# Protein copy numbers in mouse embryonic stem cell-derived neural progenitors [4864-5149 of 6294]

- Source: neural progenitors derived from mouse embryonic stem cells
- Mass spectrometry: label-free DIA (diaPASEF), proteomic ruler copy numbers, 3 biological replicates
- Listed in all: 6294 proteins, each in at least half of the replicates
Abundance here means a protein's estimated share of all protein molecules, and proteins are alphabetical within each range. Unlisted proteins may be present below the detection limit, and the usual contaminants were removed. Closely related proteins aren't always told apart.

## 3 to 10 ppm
gene,protein name
4930522L14Rik,RIKEN cDNA 4930522L14 gene
Acap2,"Arf-GAP with coiled-coil, ANK repeat and PH domain-containing protein 2"
Acox1,Peroxisomal acyl-coenzyme A oxidase 1
Acsl1,Long-chain-fatty-acid--CoA ligase 1
Acss2,"Acetyl-coenzyme A synthetase, cytoplasmic"
Adck1,AarF domain-containing protein kinase 1
Aftph,Aftiphilin
Agap1,"Arf-GAP with GTPase, ANK repeat and PH domain-containing protein 1"
Agap3,"Arf-GAP with GTPase, ANK repeat and PH domain-containing protein 3"
Ahctf1,Protein ELYS
Akt2,RAC-beta serine/threonine-protein kinase
Akt3,RAC-gamma serine/threonine-protein kinase
Alg3,"Dol-P-Man:Man(5)GlcNAc(2)-PP-Dol alpha-1,3-mannosyltransferase"
Amz2,Archaemetzincin-2
Ankrd17,Ankyrin repeat domain-containing protein 17
Ankzf1,tRNA endonuclease ANKZF1
Anln,Anillin
Antxr2,Anthrax toxin receptor 2
Apaf1,Apoptotic protease-activating factor 1
Apbb1,Amyloid beta precursor protein binding family B member 1
Apoe,Apolipoprotein E
Appbp2,Amyloid protein-binding protein 2
Arhgap10,Rho GTPase-activating protein 10
Arhgap35,Rho GTPase-activating protein 35
Arhgef11,Rho guanine nucleotide exchange factor (GEF) 11
Arid4b,AT-rich interactive domain-containing protein 4B
Asnsd1,Asparagine synthetase domain-containing protein 1
Atad5,ATPase family AAA domain-containing protein 5
Atf7,Cyclic AMP-dependent transcription factor ATF-7
Atf7ip,Activating transcription factor 7-interacting protein 1
Atg16l1,Autophagy-related protein 16-1
Atl3,Atlastin-3
Atrip,ATR-interacting protein
Avl9,Late secretory pathway protein AVL9 homolog
Bach1,Transcription regulator protein BACH1
Bcap29,B-cell receptor-associated protein 29
Bche,Cholinesterase
Bicd1/Bicd2,Protein bicaudal D homolog 1
Birc6,Dual E2 ubiquitin-conjugating enzyme/E3 ubiquitin-protein ligase BIRC6
Brd1,Bromodomain-containing protein 1
Brd8,Bromodomain-containing protein 8
C9orf72,"C9orf72, member of C9orf72-SMCR8 complex"
Camsap1,Calmodulin-regulated spectrin-associated protein 1
Casc3,Protein CASC3
Cc2d1b,Coiled-coil and C2 domain-containing protein 1B
Ccdc160,Coiled-coil domain-containing protein 160
Ccnk,Cyclin-K
Cdc42bpb,Serine/threonine-protein kinase MRCK beta
Celf2,CUGBP Elav-like family member 2
Cenpk,Centromere protein K
Cep170,Centrosomal protein of 170 kDa
Cep97,Centrosomal protein of 97 kDa
Chd7,Chromodomain-helicase-DNA-binding protein 7
Chd8,Chromodomain-helicase-DNA-binding protein 8
Cibar1,CBY1-interacting BAR domain-containing protein 1
Cinp,Cyclin-dependent kinase 2-interacting protein
Clasrp,CLK4-associating serine/arginine rich protein
Clip2,CAP-Gly domain-containing linker protein 2
Clk4,Dual specificity protein kinase CLK4
Cluap1,Clusterin-associated protein 1
Cmip,C-Maf-inducing protein
Coq8b,"Atypical kinase COQ8B, mitochondrial"
Csnk1g1,Casein kinase I isoform gamma-1
Csnk1g3,Casein kinase I isoform gamma-3
Ctbs,Di-N-acetylchitobiase
Cxxc1,CXXC-type zinc finger protein 1
Dcaf15,DDB1- and CUL4-associated factor 15
Dcaf5,DDB1- and CUL4-associated factor 5
Dcun1d4,DCN1-like protein 4
Dgcr8,Microprocessor complex subunit DGCR8
Dhtkd1,2-oxoadipate dehydrogenase complex component E1
Dhx40,Probable ATP-dependent RNA helicase DHX40
Dhx8,ATP-dependent RNA helicase DHX8
Dnajc13,DnaJ heat shock protein family (Hsp40) member C13
Dnm1,Dynamin-1
Dock7,Dedicator of cytokinesis protein 7
Dtl,Denticleless protein homolog
Dzip3,E3 ubiquitin-protein ligase DZIP3
E2f3,Transcription factor E2F3
Ect2,Protein ECT2
Elmo1,Engulfment and cell motility protein 1
Eloa,Elongin-A
Eme1,Structure-specific endonuclease subunit EME1
Eml3,Echinoderm microtubule-associated protein-like 3
Enpp3,Ectonucleotide pyrophosphatase/phosphodiesterase family member 3
Eps15,Epidermal growth factor receptor substrate 15
Esyt2,Extended synaptotagmin-2
Exoc1,Exocyst complex component 1
Exoc2,Exocyst complex component 2
Eya3,Protein phosphatase EYA3
Fahd1,"Oxaloacetate tautomerase FAHD1, mitochondrial"
Fam20b,Glycosaminoglycan xylosylkinase
Fam8a1,"Family with sequence similarity 8, member A1"
Fbxo45,F-box/SPRY domain-containing protein 1
Fbxo5,F-box only protein 5
Fcsk,L-fucose kinase
Fgfr1,Fibroblast growth factor receptor 1
Fhod1,FH1/FH2 domain-containing protein 1
Flywch1,FLYWCH-type zinc finger-containing protein 1
Fmnl2/Fmnl3,Formin-like protein 2
Foxa2,Hepatocyte nuclear factor 3-beta
Foxo3,Forkhead box protein O3
Foxred1,FAD-dependent oxidoreductase domain-containing protein 1
Gab1,GRB2-associated-binding protein 1
Gfod2,Glucose-fructose oxidoreductase domain-containing protein 2
Ggps1,Geranylgeranyl pyrophosphate synthase
Glce,D-glucuronyl C5-epimerase
Gmeb1,Glucocorticoid modulatory element-binding protein 1
Gusb,Beta-glucuronidase
H6pd,GDH/6PGL endoplasmic bifunctional protein
Hdac8,Histone deacetylase 8
Heatr6,HEAT repeat-containing protein 6
Hmgcr,3-hydroxy-3-methylglutaryl-coenzyme A reductase
Hs6st1,Heparan-sulfate 6-O-sulfotransferase 1
Huwe1,E3 ubiquitin-protein ligase HUWE1
Hyal2,Hyaluronidase-2
Ing1,Inhibitor of growth protein 1
Inppl1,"Phosphatidylinositol 3,4,5-trisphosphate 5-phosphatase 2"
Itga3,Integrin alpha-3
Itpkc,Inositol-trisphosphate 3-kinase C
Katnb1,Katanin p80 WD40 repeat-containing subunit B1
Kctd10,BTB/POZ domain-containing adapter for CUL3-mediated RhoA degradation protein 3
Kdm2a,Lysine-specific demethylase 2A
Kdm4b,Lysine-specific demethylase 4B
Kdm5c,Lysine-specific demethylase 5C
Kirrel1,Kin of IRRE-like protein 1
Klc4,Kinesin light chain 4
Lamc1,Laminin subunit gamma-1
Lin9,Protein lin-9 homolog
Lmf1,Lipase maturation factor 1
Lnpep,Leucyl-cystinyl aminopeptidase
Lonp2,"Lon protease homolog 2, peroxisomal"
Lpgat1,Acyl-CoA:lysophosphatidylglycerol acyltransferase 1
Lrrc42,Leucine-rich repeat-containing protein 42
Maco1,Macoilin
Man1b1,"Endoplasmic reticulum mannosyl-oligosaccharide 1,2-alpha-mannosidase"
Manea,"Glycoprotein endo-alpha-1,2-mannosidase"
Map4k4,Mitogen-activated protein kinase kinase kinase kinase 4
Mboat2,Membrane-bound glycerophospholipid O-acyltransferase 2
Mbtd1,MBT domain-containing protein 1
Med26,Mediator of RNA polymerase II transcription subunit 26
Mettl17,"Ribosome assembly protein METTL17, mitochondrial"
Mgat1,"Alpha-1,3-mannosyl-glycoprotein 2-beta-N-acetylglucosaminyltransferase"
Mia2,Melanoma inhibitory activity protein 2
Mia3,Transport and Golgi organization protein 1 homolog
Mis18bp1,Mis18-binding protein 1
Mllt3,Protein AF-9
Morc3,MORC family CW-type zinc finger protein 3
Mpnd,MPN domain-containing protein
Mpp2,MAGUK p55 subfamily member 2
Msl3,MSL complex subunit 3
Mterf4,"Transcription termination factor 4, mitochondrial"
Mthfsd,Methenyltetrahydrofolate synthase domain-containing protein
Nadk,NAD kinase
Nars2,Asparaginyl-tRNA synthetase
Nceh1,Neutral cholesterol ester hydrolase 1
Nedd4l,E3 ubiquitin-protein ligase NEDD4-like
Nexn,Nexilin
Nol8,Nucleolar protein 8
Nprl3,GATOR1 complex protein NPRL3
Nup210,Nuclear pore membrane glycoprotein 210
Ogfod1,Prolyl 3-hydroxylase OGFOD1
P33monox,Putative monooxygenase p33MONOX
Pank1,Pantothenate kinase 1
Pars2,"Probable proline--tRNA ligase, mitochondrial"
Pbxip1,Pre-B-cell leukemia transcription factor-interacting protein 1
Pde5a,"cGMP-specific 3',5'-cyclic phosphodiesterase"
Peg10,Retrotransposon-derived protein PEG10
Pgghg,Protein-glucosylgalactosylhydroxylysine glucosidase
Pgm2l1,"Glucose 1,6-bisphosphate synthase"
Phaf1,Phagosome assembly factor 1
Phkg2,"Phosphorylase b kinase gamma catalytic chain, liver/testis isoform"
Phldb2,Pleckstrin homology-like domain family B member 2
Pi4k2b,Phosphatidylinositol 4-kinase type 2-beta
Pias2,E3 SUMO-protein ligase PIAS2
Plcb3,"1-phosphatidylinositol 4,5-bisphosphate phosphodiesterase beta-3"
Plxna1,Plexin-A1
Pm20d1,N-fatty-acyl-amino acid synthase/hydrolase PM20D1
Pml,Protein PML
Poc1a,POC1 centriolar protein homolog A
Poglut3,Protein O-glucosyltransferase 3
Polr1a,DNA-directed RNA polymerase I subunit RPA1
Ppfibp1,Liprin-beta-1
Prkd3,Serine/threonine-protein kinase D3
Proser1,Proline and serine-rich protein 1
Prr11,Proline-rich protein 11
Prrc2b,Protein PRRC2B
Ptpn6,Tyrosine-protein phosphatase non-receptor type 6
Ptpra,Receptor-type tyrosine-protein phosphatase alpha
Ptprf,Receptor-type tyrosine-protein phosphatase F
Pxdn,Peroxidasin homolog
Pygo2,Pygopus 2
Q91WD4,UPF0415 protein C7orf25 homolog
Qrsl1,"Glutamyl-tRNA(Gln) amidotransferase subunit A, mitochondrial"
Rad54l,DNA repair and recombination protein RAD54-like
Rad54l2,Helicase ARIP4
Raf1,RAF proto-oncogene serine/threonine-protein kinase
Rasa3,Ras GTPase-activating protein 3
Rbm45,RNA-binding protein 45
Rcor3/Rcor1,REST corepressor 3
Repin1,DNA-binding protein REPIN1
Rnf130,E3 ubiquitin-protein ligase RNF130
Rock2,Rho-associated protein kinase 2
Rpap2,Putative RNA polymerase II subunit B1 CTD phosphatase Rpap2
Rpp14,Ribonuclease P protein subunit p14
Rspry1,RING finger and SPRY domain-containing protein 1
Sac3d1,SAC3 domain-containing protein 1
Samd1,Sterile alpha motif domain-containing protein 1
Scaf4,SR-related and CTD-associated factor 4
Scfd2,Sec1 family domain-containing protein 2
Scrn3,Secernin-3
Selenbp1/Selenbp2,Methanethiol oxidase
Sephs2,"Selenide, water dikinase 2"
Septin5,Septin-5
Setd1a,Histone-lysine N-methyltransferase SETD1A
Sh3bp5l,SH3 domain-binding protein 5-like
Sh3kbp1,SH3 domain-containing kinase-binding protein 1
Sirpa,Tyrosine-protein phosphatase non-receptor type substrate 1
Skic2,Superkiller complex protein 2
Slc12a2,Solute carrier family 12 member 2
Slc1a4,Neutral amino acid transporter A
Slc25a15,Mitochondrial ornithine transporter 1
Slc4a7,Sodium bicarbonate cotransporter 3
Slk,STE20-like serine/threonine-protein kinase
Smg8,Nonsense-mediated mRNA decay factor SMG8
Smyd2,N-lysine methyltransferase SMYD2
Sp3,Transcription factor Sp3
Spag9,C-Jun-amino-terminal kinase-interacting protein 4
Spg7,Mitochondrial inner membrane m-AAA protease component paraplegin
Spty2d1,Protein SPT2 homolog
Stat2,Signal transducer and activator of transcription 2
Stk35,Serine/threonine-protein kinase 35
Supt20h,Transcription factor SPT20 homolog
Taf1c,TATA box-binding protein-associated factor RNA polymerase I subunit C
Taf4,TATA-box-binding protein-associated factor 4
Taf6,Transcription initiation factor TFIID subunit 6
Tax1bp1,Tax1-binding protein 1 homolog
Tbc1d22b,"TBC1 domain family, member 22B"
Tbc1d5,TBC1 domain family member 5
Tbc1d7,TBC1 domain family member 7
Tbk1,Serine/threonine-protein kinase TBK1
Tent4b,Terminal nucleotidyltransferase 4B
Tex9,Testis-expressed protein 9
Tfdp2,Transcription factor Dp-2
Tgm2,Protein-glutamine gamma-glutamyltransferase 2
Tgoln1,Trans-Golgi network integral membrane protein 1
Tmem237,Transmembrane protein 237
Tmtc3,Protein O-mannosyl-transferase TMTC3
Tnfrsf10b,Tumor necrosis factor receptor superfamily member 10B
Traf6,TNF receptor-associated factor 6
Trappc12,Trafficking protein particle complex subunit 12
Trim25,E3 ubiquitin/ISG15 ligase TRIM25
Trim26,Tripartite motif-containing protein 26
Trim59,Tripartite motif-containing protein 59
Trip4,Activating signal cointegrator 1
Tspyl1,Testis-specific Y-encoded-like protein 1
Ttc38,Tetratricopeptide repeat protein 38
Ttf2,Transcription termination factor 2
Tti2,TELO2-interacting protein 2
Tube1,Tubulin epsilon chain
Tut1,Speckle targeted PIP5K1A-regulated poly(A) polymerase
Tut4,Terminal uridylyltransferase 4
Txnip,Thioredoxin-interacting protein
Txnrd2,"Thioredoxin reductase 2, mitochondrial"
Ube2q2,Ubiquitin-conjugating enzyme E2 Q2
Ube4a,Ubiquitin conjugation factor E4 A
Ubn2,Ubinuclein-2
Upf2,Regulator of nonsense transcripts 2
Urb1,Nucleolar pre-ribosomal-associated protein 1
Urb2,URB2 ribosome biogenesis 2 homolog (S. cerevisiae)
Usp19,Ubiquitin carboxyl-terminal hydrolase 19
Vangl1,Vang-like protein 1
Vps16,Vacuolar protein sorting-associated protein 16 homolog
Washc4,WASH complex subunit 4
Wdfy2,WD repeat and FYVE domain-containing protein 2
Wdr7,WD repeat-containing protein 7
Zbtb33,Transcriptional regulator Kaiso
Zcrb1,Zinc finger CCHC-type and RNA-binding motif-containing protein 1
Zdhhc13,Palmitoyltransferase ZDHHC13
Zfp644,Zinc finger protein 644
Zhx2,Zinc fingers and homeoboxes protein 2
Zmynd11,Zinc finger MYND domain-containing protein 11
Znf598,E3 ubiquitin-protein ligase ZNF598
Znf629,Zinc finger protein 629
Znf668,Zinc finger protein 668
Zyg11b,Protein zyg-11 homolog B